Smc1b – Structural maintenance of chromosomes protein, Rattus norvegicus

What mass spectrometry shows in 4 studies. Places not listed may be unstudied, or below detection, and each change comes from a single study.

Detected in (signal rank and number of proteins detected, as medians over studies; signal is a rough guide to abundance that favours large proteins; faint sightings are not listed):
INS-1 cells: no. 1300 of 5000 (1 study)
spermatocytes: no. 1900 of 4300 (1 study)
spermatids: no. 2000 of 4200 (1 study)
testis: no. 2600 of 5600 (1 study)
Sertoli cells: no. 2600 of 4400 (1 study)
INS-1E cells: no. 4300 of 10000 (1 study)

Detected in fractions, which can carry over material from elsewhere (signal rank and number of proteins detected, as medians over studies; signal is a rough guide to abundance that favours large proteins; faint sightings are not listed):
INS-1E cells, nucleus: no. 2400 of 9300 (1 study)

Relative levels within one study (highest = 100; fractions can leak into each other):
fractions of INS-1E cells: nucleus 100, membranes 77, whole 46, cytoplasm 11

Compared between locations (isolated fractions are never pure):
cytoplasm vs total lysate — Rattus norvegicus INS-1E cells — 5.4× lower (n=3)
nucleus vs total lysate — Rattus norvegicus INS-1E cells — 2.1× higher (n=3)
testis vs kidney — Rattus norvegicus — 2.4× higher (n=4)